Saccharomyces cerevisiae MRP10 – Small ribosomal subunit protein mS37

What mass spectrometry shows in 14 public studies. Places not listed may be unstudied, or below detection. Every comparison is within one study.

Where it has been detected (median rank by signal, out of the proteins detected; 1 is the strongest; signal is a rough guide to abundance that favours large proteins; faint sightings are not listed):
cultured cells [no. 2400 of 3900 (9 studies, middle half 1700 to 2600)]

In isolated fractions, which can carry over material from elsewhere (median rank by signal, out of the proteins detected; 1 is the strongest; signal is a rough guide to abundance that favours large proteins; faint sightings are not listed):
cultured cells, mitochondria [no. 520 of 2800 (3 studies, 440 to 780)]

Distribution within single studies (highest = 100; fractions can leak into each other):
fractions of cultured cells: 3,000 g pellet 100, 1,000 g pellet 82, 6,000 g pellet 17

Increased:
ethanol vs glucose as carbon source, wild type [Saccharomyces cerevisiae cells]: 3.4× (n=4)

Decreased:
nitrogen limitation (C/N 30) vs carbon limitation [Saccharomyces cerevisiae chemostat cultures at dilution rate 0.2 per hour]: 1.7× (n=2)
nitrogen limitation (C/N 50) vs carbon limitation [Saccharomyces cerevisiae chemostat cultures at dilution rate 0.2 per hour]: 2.5× (n=2)
PAN3 deletion vs wild type [Saccharomyces cerevisiae cells]: 2.3× (n=4)
8 mM DTT (2 h) vs untreated [whole-cell homogenate of Saccharomyces cerevisiae (strain SSY122) cells grown in SCD medium]: 2.1× (n=3)
37 °C vs 23 °C in wild type [mitochondria isolated from Saccharomyces cerevisiae YPH499 cells]: 2× (n=4)

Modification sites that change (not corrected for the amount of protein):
S63 phosphorylation (O75012): nitrogen starvation vs exponential growth, wild type [Saccharomyces cerevisiae wild-type cells grown in synthetic dextrose complete medium]: 1.8× lower (n=6)